Large ribosomal subunit protein uL2 (rplB) in Mycolicibacterium smegmatis

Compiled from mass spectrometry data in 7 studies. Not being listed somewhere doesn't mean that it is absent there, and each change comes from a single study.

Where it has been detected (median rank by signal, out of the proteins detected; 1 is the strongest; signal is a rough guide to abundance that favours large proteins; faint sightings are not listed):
- cultured cells [rank 46 of 2800 (7 studies, 29 to 220)]

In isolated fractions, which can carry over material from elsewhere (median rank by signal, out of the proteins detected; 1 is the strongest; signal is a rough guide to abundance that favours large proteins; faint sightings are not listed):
- cultured cells, ribosomes [rank 17 of 3100 (1 study)]

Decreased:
- Mycolicibacterium smegmatis mc2155 altRP deletion mutant complemented with altRP in trans cultures vs Mycolicibacterium smegmatis mc2155 altRP operon deletion mutant cultures; altRP complement vs ΔaltRP mutant, both zinc-limited: 2.1× (n=3)